# C-3 sterol dehydrogenase/C-4 decarboxylase (NCU02693), Neurospora crassa

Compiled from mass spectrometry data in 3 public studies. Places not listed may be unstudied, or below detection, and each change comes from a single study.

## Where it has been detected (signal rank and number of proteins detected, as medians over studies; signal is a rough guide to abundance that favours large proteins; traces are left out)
cultured cells — no. 1100 of 3200 (2 studies, 970 to 1300)
conidia — no. 1400 of 3600 (1 study)
mycelium — no. 1400 of 3600 (1 study)